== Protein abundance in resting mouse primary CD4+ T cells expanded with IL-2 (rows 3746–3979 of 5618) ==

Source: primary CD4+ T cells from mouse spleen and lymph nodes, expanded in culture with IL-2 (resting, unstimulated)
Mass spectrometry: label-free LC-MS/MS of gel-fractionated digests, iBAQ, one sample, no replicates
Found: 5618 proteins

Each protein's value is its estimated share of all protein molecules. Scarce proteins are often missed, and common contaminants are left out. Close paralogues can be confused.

3746. Colgalt1 – Procollagen galactosyltransferase 1 [Q8K297] [9 ppm]
3747. Tnik – Traf2 and NCK-interacting protein kinase [P83510] [9 ppm]
3748. Med4 – Mediator of RNA polymerase II transcription subunit 4 [Q9CQA5] [9 ppm]
3749. Med28 – Mediator of RNA polymerase II transcription subunit 28 [Q920D3] [9 ppm]
3750. Manba – Beta-mannosidase [Q8K2I4] [9 ppm]
3751. Tmem115 – Transmembrane protein 115 [Q9WUH1] [9 ppm]
3752. Wrnip1 – ATPase WRNIP1 [Q91XU0] [9 ppm]
3753. Sugp1 – SURP and G-patch domain-containing protein 1 [Q8CH02] [9 ppm]
3754. Ptrhd1 – Putative peptidyl-tRNA hydrolase PTRHD1 [D3Z4S3] [9 ppm]
3755. Anapc7 – Anaphase-promoting complex subunit 7 [Q9WVM3] [8.9 ppm]
3756. Cnot6l – CCR4-NOT transcription complex subunit 6-like [Q8VEG6] [8.9 ppm]
3757. Lmna – Prelamin-A/C [P48678] [8.9 ppm]
3758. Tmem30a – Cell cycle control protein 50A [Q8VEK0] [8.9 ppm]
3759. Hgs – Hepatocyte growth factor-regulated tyrosine kinase substrate [Q99LI8] [8.9 ppm]
3760. Q91V76 – Ester hydrolase C11orf54 homolog [8.9 ppm]
3761. Nfkbib – NF-kappa-B inhibitor beta [Q60778] [8.9 ppm]
3762. Rtf2 – Replication termination factor 2 [Q99K95] [8.9 ppm]
3763. Lrch1 – Leucine-rich repeat and calponin homology domain-containing protein 1 [P62046] [8.9 ppm]
3764. Ppp4r1 – Serine/threonine-protein phosphatase 4 regulatory subunit 1 [Q8K2V1] [8.9 ppm]
3765. Sphk2 – Sphingosine kinase 2 [Q9JIA7] [8.9 ppm]
3766. Rpusd2 – Pseudouridylate synthase RPUSD2 [Q149F1] [8.9 ppm]
3767. Fbxo3 – F-box only protein 3 [Q9DC63] [8.9 ppm]
3768. Rrs1 – Ribosome biogenesis regulatory protein homolog [Q9CYH6] [8.9 ppm]
3769. Ttc27 – Tetratricopeptide repeat protein 27 [Q8CD92] [8.9 ppm]
3770. Larp4 – La-related protein 4 [Q8BWW4] [8.9 ppm]
3771. Scyl3 – Protein-associating with the carboxyl-terminal domain of ezrin [Q9DBQ7] [8.9 ppm]
3772. Ints10 – Integrator complex subunit 10 [Q8K2A7] [8.9 ppm]
3773. H2-T23 – H-2 class I histocompatibility antigen, D-37 alpha chain [P06339] [8.8 ppm]
3774. Cdkn1b – Cyclin-dependent kinase inhibitor 1B [P46414] [8.8 ppm]
3775. Rabggtb – Geranylgeranyl transferase type-2 subunit beta [P53612] [8.8 ppm]
3776. Plekho2 – Pleckstrin homology domain-containing family O member 2 [Q8K124] [8.8 ppm]
3777. Mau2 – MAU2 chromatid cohesion factor homolog [Q9D2X5] [8.8 ppm]
3778. Cds2 – Phosphatidate cytidylyltransferase 2 [Q99L43] [8.8 ppm]
3779. Rmdn3 – Regulator of microtubule dynamics protein 3 [Q3UJU9] [8.8 ppm]
3780. Emc10 – ER membrane protein complex subunit 10 [Q3TAS6] [8.8 ppm]
3781. Gfer – FAD-linked sulfhydryl oxidase ALR [P56213] [8.8 ppm]
3782. Mllt3 – Protein AF-9 [A2AM29] [8.8 ppm]
3783. Rsbn1l – Round spermatid basic protein 1-like [D3Z0K6] [8.8 ppm]
3784. Samsn1 – SAM domain-containing protein SAMSN-1 [P57725] [8.8 ppm]
3785. Nsmce3 – Non-structural maintenance of chromosomes element 3 homolog [Q9CPR8] [8.8 ppm]
3786. Mia3 – Transport and Golgi organization protein 1 homolog [Q8BI84] [8.8 ppm]
3787. Selenoi – Ethanolaminephosphotransferase 1 [Q80TA1] [8.8 ppm]
3788. Psmb5 – Proteasome subunit beta type-5 [O55234] [8.8 ppm]
3789. Ttc7a – Tetratricopeptide repeat protein 7A [Q8BGB2] [8.8 ppm]
3790. Pan3 – PAN2-PAN3 deadenylation complex subunit Pan3 [Q640Q5] [8.8 ppm]
3791. Mif4gd – MIF4G domain-containing protein [Q3UBZ5] [8.8 ppm]
3792. Mettl14 – N(6)-adenosine-methyltransferase non-catalytic subunit METTL14 [Q3UIK4] [8.7 ppm]
3793. Hsd17b7 – 3-keto-steroid reductase/17-beta-hydroxysteroid dehydrogenase 7 [O88736] [8.7 ppm]
3794. Med12 – Mediator of RNA polymerase II transcription subunit 12 [A2AGH6] [8.7 ppm]
3795. Trp53rka – non-specific serine/threonine protein kinase [Q5U452] [8.7 ppm]
3796. Setdb1 – Histone-lysine N-methyltransferase SETDB1 [O88974] [8.7 ppm]
3797. Mcee – Methylmalonyl-CoA epimerase, mitochondrial [Q9D1I5] [8.7 ppm]
3798. Dohh – Deoxyhypusine hydroxylase [Q99LN9] [8.7 ppm]
3799. Ppox – Protoporphyrinogen oxidase [P51175] [8.7 ppm]
3800. Prkch – Protein kinase C eta type [P23298] [8.7 ppm]
3801. Inpp4a – Inositol polyphosphate-4-phosphatase type I A [Q9EPW0] [8.7 ppm]
3802. Vcpkmt – Protein N-lysine methyltransferase METTL21D [Q8C436] [8.7 ppm]
3803. Snx20 – Sorting nexin-20 [Q9D2Y5] [8.7 ppm]
3804. Dhrs11 – Dehydrogenase/reductase SDR family member 11 [Q3U0B3] [8.7 ppm]
3805. Mtch1 – Mitochondrial carrier homolog 1 [Q791T5] [8.7 ppm]
3806. Zfp384 – Zinc finger protein 384 [D3YX49] [8.7 ppm]
3807. Cnpy3 – Protein canopy homolog 3 [Q9DAU1] [8.6 ppm]
3808. Tubgcp4 – Gamma-tubulin complex component 4 [Q9D4F8] [8.6 ppm]
3809. Atxn2 – Ataxin-2 [O70305] [8.6 ppm]
3810. Med10 – Mediator of RNA polymerase II transcription subunit 10 [Q9CXU0] [8.6 ppm]
3811. Dcxr – L-xylulose reductase [Q91X52] [8.6 ppm]
3812. Thg1l – Probable tRNA(His) guanylyltransferase [Q9CY52] [8.6 ppm]
3813. Hbs1l – HBS1-like protein [Q69ZS7] [8.6 ppm]
3814. Diaph3 – Protein diaphanous homolog 3 [Q9Z207] [8.6 ppm]
3815. Chd1l – Chromodomain-helicase-DNA-binding protein 1-like [Q9CXF7] [8.6 ppm]
3816. Ccdc127 – Coiled-coil domain-containing protein 127 [Q3TC33] [8.6 ppm]
3817. Rbmx2 – RNA-binding motif protein, X-linked 2 [Q8R0F5] [8.6 ppm]
3818. Map2k3 – Dual specificity mitogen-activated protein kinase kinase 3 [O09110] [8.6 ppm]
3819. Ptgr2 – Prostaglandin reductase 2 [Q8VDQ1] [8.6 ppm]
3820. Zng1 – Zinc-regulated GTPase metalloprotein activator 1 [Q8VEH6] [8.5 ppm]
3821. Mrpl38 – Large ribosomal subunit protein mL38 [Q8K2M0] [8.5 ppm]
3822. Gcsh – Glycine cleavage system H protein, mitochondrial [Q91WK5] [8.5 ppm]
3823. Sco2 – Protein SCO2 homolog, mitochondrial [Q8VCL2] [8.5 ppm]
3824. Clasp1 – CLIP-associating protein 1 [Q80TV8] [8.5 ppm]
3825. Cntrl – Centriolin [A2AL36] [8.5 ppm]
3826. Tarbp1 – tRNA (guanosine(18)-2'-O)-methyltransferase TARBP1 [E9Q368] [8.5 ppm]
3827. Cib1 – Calcium and integrin-binding protein 1 [Q9Z0F4] [8.4 ppm]
3828. Nktr – NK-tumor recognition protein [P30415] [8.4 ppm]
3829. Hook3 – Protein Hook homolog 3 [Q8BUK6] [8.4 ppm]
3830. Bpnt1 – 3'(2'),5'-bisphosphate nucleotidase 1 [Q9Z0S1] [8.4 ppm]
3831. Nme4 – Nucleoside diphosphate kinase, mitochondrial [Q9WV84] [8.4 ppm]
3832. Trappc11 – Trafficking protein particle complex subunit 11 [B2RXC1] [8.4 ppm]
3833. Suds3 – Sin3 histone deacetylase corepressor complex component SDS3 [Q8BR65] [8.4 ppm]
3834. Med15 – Mediator of RNA polymerase II transcription subunit 15 [Q924H2] [8.4 ppm]
3835. Smg8 – Nonsense-mediated mRNA decay factor SMG8 [Q8VE18] [8.4 ppm]
3836. Mrpl55 – Large ribosomal subunit protein mL55 [Q9CZ83] [8.4 ppm]
3837. Rcn1 – Reticulocalbin-1 [Q05186] [8.4 ppm]
3838. Cog8 – Conserved oligomeric Golgi complex subunit 8 [Q9JJA2] [8.3 ppm]
3839. Ercc1 – DNA excision repair protein ERCC-1 [P07903] [8.3 ppm]
3840. Kti12 – Protein KTI12 homolog [Q9D1R2] [8.3 ppm]
3841. Ccnl1 – Cyclin-L1 [Q52KE7] [8.3 ppm]
3842. Med22 – Mediator of RNA polymerase II transcription subunit 22 [Q62276] [8.3 ppm]
3843. Kif20b – Kinesin-like protein KIF20B [Q80WE4] [8.3 ppm]
3844. Gopc – Golgi-associated PDZ and coiled-coil motif-containing protein [Q8BH60] [8.3 ppm]
3845. Ptges2 – Prostaglandin E synthase 2 [Q8BWM0] [8.3 ppm]
3846. Dhx37 – DEAH (Asp-Glu-Ala-His) box polypeptide 37 [Q6NZL1] [8.3 ppm]
3847. Atxn7l3b – Ataxin-7-like protein 3B [Q3UD01] [8.3 ppm]
3848. Ptpn9 – Tyrosine-protein phosphatase non-receptor type 9 [O35239] [8.3 ppm]
3849. Pmf1 – Polyamine-modulated factor 1 [Q9CPV5] [8.3 ppm]
3850. Kiaa2013 – Uncharacterized protein KIAA2013 [Q91X21] [8.3 ppm]
3851. Ate1 – Arginyl-tRNA--protein transferase 1 [Q9Z2A5] [8.3 ppm]
3852. Tspan14 – Tetraspanin-14 [Q8QZY6] [8.3 ppm]
3853. Maea – E3 ubiquitin-protein transferase MAEA [Q4VC33] [8.2 ppm]
3854. Hscb – Iron-sulfur cluster co-chaperone protein HscB [Q8K3A0] [8.2 ppm]
3855. Ppt2 – Lysosomal thioesterase PPT2 [O35448] [8.2 ppm]
3856. F8a1 – 40-kDa huntingtin-associated protein [Q00558] [8.2 ppm]
3857. Scaf1 – Splicing factor, arginine/serine-rich 19 [Q5U4C3] [8.2 ppm]
3858. Krr1 – KRR1 small subunit processome component homolog [Q8BGA5] [8.2 ppm]
3859. Cltb – Clathrin light chain B [Q6IRU5] [8.2 ppm]
3860. Pon2 – Serum paraoxonase/arylesterase 2 [Q62086] [8.2 ppm]
3861. rp9 – Retinitis pigmentosa 9 protein homolog [P97762] [8.2 ppm]
3862. Crocc – Rootletin [Q8CJ40] [8.2 ppm]
3863. Crtc2 – CREB-regulated transcription coactivator 2 [Q3U182] [8.2 ppm]
3864. Rab37 – Ras-related protein Rab-37 [Q9JKM7] [8.2 ppm]
3865. Hltf – Helicase-like transcription factor [Q6PCN7] [8.1 ppm]
3866. Uqcc1 – Ubiquinol-cytochrome c reductase complex assembly factor 1 [Q9CWU6] [8.1 ppm]
3867. Dync1li2 – Cytoplasmic dynein 1 light intermediate chain 2 [Q6PDL0] [8.1 ppm]
3868. Epsti1 – Epithelial-stromal interaction protein 1 [Q8VDI1] [8.1 ppm]
3869. Pole4 – DNA polymerase epsilon subunit 4 [Q9CQ36] [8.1 ppm]
3870. Alg2 – Alpha-1,3/1,6-mannosyltransferase ALG2 [Q9DBE8] [8.1 ppm]
3871. Rttn – Rotatin [Q8R4Y8] [8.1 ppm]
3872. Pop7 – Ribonuclease P protein subunit p20 [Q9DCH2] [8.1 ppm]
3873. Tsr2 – Pre-rRNA-processing protein TSR2 homolog [Q8C8T8] [8.1 ppm]
3874. Atad1 – Outer mitochondrial transmembrane helix translocase [Q9D5T0] [8.1 ppm]
3875. Custos – Protein CUSTOS [Q3UY34] [8.1 ppm]
3876. Tars2 – Threonine--tRNA ligase, mitochondrial [Q3UQ84] [8.1 ppm]
3877. Itgb1bp1 – Integrin beta-1-binding protein 1 [O35671] [8.1 ppm]
3878. Ncoa2 – Nuclear receptor coactivator 2 [Q61026] [8.1 ppm]
3879. Fhip2a – FHF complex subunit HOOK interacting protein 2A [Q8CDM8] [8.1 ppm]
3880. Mlkl – Mixed lineage kinase domain-like protein [Q9D2Y4] [8 ppm]
3881. N4bp2 – NEDD4-binding protein 2-like 2 [F8VQG7] [8 ppm]
3882. Setx – Probable helicase senataxin [A2AKX3] [8 ppm]
3883. Map3k5 – Mitogen-activated protein kinase kinase kinase 5 [O35099] [8 ppm]
3884. Cox15 – Heme A synthase COX15 [Q8BJ03] [8 ppm]
3885. P2rx7 – P2X purinoceptor 7 [Q9Z1M0] [8 ppm]
3886. Pigt – GPI-anchor transamidase component PIGT [Q8BXQ2] [8 ppm]
3887. Paip1 – Polyadenylate-binding protein-interacting protein 1 [D3Z3J6] [8 ppm]
3888. Flot1 – Flotillin-1 [O08917] [8 ppm]
3889. Il7r – Interleukin-7 receptor subunit alpha [P16872] [8 ppm]
3890. Gcdh – Glutaryl-CoA dehydrogenase, mitochondrial [Q60759] [8 ppm]
3891. Kdm5c – Lysine-specific demethylase 5C [P41230] [8 ppm]
3892. Mphosph8 – M-phase phosphoprotein 8 [Q3TYA6] [8 ppm]
3893. Rras – Ras-related protein R-Ras [P10833] [8 ppm]
3894. Ccdc9 – Coiled-coil domain-containing protein 9 [Q8VC31] [7.9 ppm]
3895. Q8C5K5 – Uncharacterized protein CXorf38 homolog [7.9 ppm]
3896. Ptgr3 – Prostaglandin reductase-3 [Q8BGC4] [7.9 ppm]
3897. Map7d1 – MAP7 domain-containing protein 1 [A2AJI0] [7.9 ppm]
3898. Tmlhe – Trimethyllysine dioxygenase, mitochondrial [Q91ZE0] [7.9 ppm]
3899. Mtmr6 – Phosphatidylinositol-3,5-bisphosphate 3-phosphatase MTMR6 [Q8VE11] [7.9 ppm]
3900. Nr3c1 – Glucocorticoid receptor [P06537] [7.9 ppm]
3901. Nisch – Nischarin [Q80TM9] [7.9 ppm]
3902. 2410004B18Rik – UPF0690 protein C1orf52 homolog [Q9CWU4] [7.9 ppm]
3903. Lca5l – Lebercilin-like protein [Q8C0X0] [7.9 ppm]
3904. Kdsr – 3-ketodihydrosphingosine reductase [Q6GV12] [7.8 ppm]
3905. Ptpra – Receptor-type tyrosine-protein phosphatase [Q91V35] [7.8 ppm]
3906. H6pd – GDH/6PGL endoplasmic bifunctional protein [Q8CFX1] [7.8 ppm]
3907. Zmpste24 – CAAX prenyl protease 1 homolog [Q80W54] [7.8 ppm]
3908. Exoc1 – Exocyst complex component 1 [Q8R3S6] [7.8 ppm]
3909. Polr3f – DNA-directed RNA polymerase III subunit RPC6 [Q921X6] [7.8 ppm]
3910. Vps53 – Vacuolar protein sorting-associated protein 53 homolog [Q8CCB4] [7.8 ppm]
3911. Ten1 – CST complex subunit TEN1 [Q9D7K2] [7.8 ppm]
3912. Vamp7 – Vesicle-associated membrane protein 7 [P70280] [7.7 ppm]
3913. mt-Nd2 – NADH-ubiquinone oxidoreductase chain 2 [P03893] [7.7 ppm]
3914. Ldlrap1 – Low density lipoprotein receptor adapter protein 1 [Q8C142] [7.7 ppm]
3915. Leng8 – Leukocyte receptor cluster member 8 homolog [Q8CBY3] [7.7 ppm]
3916. Ddx10 – Probable ATP-dependent RNA helicase DDX10 [Q80Y44] [7.7 ppm]
3917. Iba57 – Iron-sulfur cluster assembly factor IBA57, mitochondrial [Q8CAK1] [7.7 ppm]
3918. Rel – Proto-oncogene c-Rel [P15307] [7.7 ppm]
3919. Lamp2 – Lysosome-associated membrane glycoprotein 2 [P17047] [7.7 ppm]
3920. Elf4 – ETS-related transcription factor Elf-4 [Q9Z2U4] [7.7 ppm]
3921. Cc2d1a – Coiled-coil and C2 domain-containing protein 1A [Q8K1A6] [7.7 ppm]
3922. Top3b – DNA topoisomerase 3-beta-1 [Q9Z321] [7.7 ppm]
3923. Oxr1 – Oxidation resistance protein 1 [Q4KMM3] [7.7 ppm]
3924. Vps45 – Vacuolar protein sorting-associated protein 45 [P97390] [7.7 ppm]
3925. Stx7 – Syntaxin-7 [O70439] [7.6 ppm]
3926. Sqstm1 – Sequestosome-1 [Q64337] [7.6 ppm]
3927. Exoc8 – Exocyst complex component 8 [Q6PGF7] [7.6 ppm]
3928. Hgh1 – Protein HGH1 homolog [Q8C3I8] [7.6 ppm]
3929. Baz2a – Bromodomain adjacent to zinc finger domain protein 2A [Q91YE5] [7.6 ppm]
3930. Wdr81 – WD repeat-containing protein 81 [Q5ND34] [7.6 ppm]
3931. Mplkip – M-phase-specific PLK1-interacting protein [Q9D011] [7.6 ppm]
3932. Fam98c – Family with sequence similarity 98, member C [E9PYD1] [7.6 ppm]
3933. Dnaaf10 – Dynein axonemal assembly factor 10 [Q8BGF3] [7.6 ppm]
3934. Vps72 – Vacuolar protein sorting-associated protein 72 homolog [Q62481] [7.6 ppm]
3935. G6pc3 – Glucose-6-phosphatase 3 [Q6NSQ9] [7.6 ppm]
3936. Nsa2 – Ribosome biogenesis protein NSA2 homolog [Q9CR47] [7.6 ppm]
3937. Derl1 – Derlin-1 [Q99J56] [7.6 ppm]
3938. Wac – WW domain-containing adapter protein with coiled-coil [Q924H7] [7.6 ppm]
3939. Tiam1 – T cell lymphoma invasion and metastasis 1 [E9Q1R7] [7.6 ppm]
3940. Ppp1r21 – Protein phosphatase 1 regulatory subunit 21 [Q3TDD9] [7.6 ppm]
3941. Supt7l – STAGA complex 65 subunit gamma [Q9CZV5] [7.6 ppm]
3942. Atg4b – Cysteine protease ATG4B [Q8BGE6] [7.6 ppm]
3943. Saraf – Store-operated calcium entry-associated regulatory factor [Q8R3Q0] [7.5 ppm]
3944. Trim12c [E9Q987] [7.5 ppm]
3945. 9930111J21Rik1 – RIKEN cDNA 9930111J21 gene 1 [Q5SVP0] [7.5 ppm]
3946. Syap1 – Synapse-associated protein 1 [Q9D5V6] [7.5 ppm]
3947. Ivns1abp – Influenza virus NS1A-binding protein homolog [Q920Q8] [7.5 ppm]
3948. Elp4 – Elongator complex protein 4 [Q9ER73] [7.5 ppm]
3949. Ctla4 – Cytotoxic T-lymphocyte protein 4 [P09793] [7.4 ppm]
3950. Psenen – Gamma-secretase subunit PEN-2 [Q9CQR7] [7.4 ppm]
3951. Telo2 – Telomere length regulation protein TEL2 homolog [Q9DC40] [7.4 ppm]
3952. Q5EBG8 – Uncharacterized protein C1orf50 homolog [7.4 ppm]
3953. Fam133b – Protein FAM133B [Q9CVI2] [7.4 ppm]
3954. Stxbp5 – Syntaxin-binding protein 5 [Q8K400] [7.4 ppm]
3955. Tbx21 – T-box transcription factor TBX21 [Q9JKD8] [7.4 ppm]
3956. Prkcd – Protein kinase C delta type [P28867] [7.4 ppm]
3957. Hdac6 – Protein deacetylase HDAC6 [Q9Z2V5] [7.4 ppm]
3958. Plekhf2 – Pleckstrin homology domain-containing family F member 2 [Q91WB4] [7.4 ppm]
3959. Nadk2 – NAD kinase 2, mitochondrial [Q8C5H8] [7.4 ppm]
3960. Erlin2 – Erlin-2 [Q8BFZ9] [7.4 ppm]
3961. Bod1l – Biorientation of chromosomes in cell division protein 1-like 1 [E9Q6J5] [7.4 ppm]
3962. Ddx24 – ATP-dependent RNA helicase DDX24 [Q9ESV0] [7.4 ppm]
3963. Ercc3 – General transcription and DNA repair factor IIH helicase/translocase subunit XPB [P49135] [7.4 ppm]
3964. Pik3cg – Phosphatidylinositol 4,5-bisphosphate 3-kinase catalytic subunit gamma isoform [Q9JHG7] [7.4 ppm]
3965. Morc2a – ATPase MORC2A [Q69ZX6] [7.4 ppm]
3966. Oxsm – 3-oxoacyl-[acyl-carrier-protein] synthase, mitochondrial [Q9D404] [7.3 ppm]
3967. Bloc1s6 – Biogenesis of lysosome-related organelles complex 1 subunit 6 [Q9R0C0] [7.3 ppm]
3968. Ints12 – Integrator complex subunit 12 [Q9D168] [7.3 ppm]
3969. Brat1 – Integrator complex assembly factor BRAT1 [Q8C3R1] [7.3 ppm]
3970. Rsl24d1 – Probable ribosome biogenesis protein RLP24 [Q99L28] [7.3 ppm]
3971. Rab3d – Ras-related protein Rab-3D [P35276] [7.3 ppm]
3972. Ankrd13a – Ankyrin repeat domain-containing protein 13A [Q80UP5] [7.3 ppm]
3973. Bcl2l1 – Bcl-2-like protein 1 [Q64373] [7.3 ppm]
3974. Cdc27 – Cell division cycle protein 27 homolog [A2A6Q5] [7.3 ppm]
3975. Yaf2 – YY1-associated factor 2 [Q99LW6] [7.3 ppm]
3976. Gaa – Lysosomal alpha-glucosidase [P70699] [7.3 ppm]
3977. Uap1 – UDP-N-acetylhexosamine pyrophosphorylase [Q91YN5] [7.3 ppm]
3978. Uros – Uroporphyrinogen-III synthase [P51163] [7.3 ppm]
3979. Nsrp1 – Nuclear speckle splicing regulatory protein 1 [Q5NCR9] [7.2 ppm]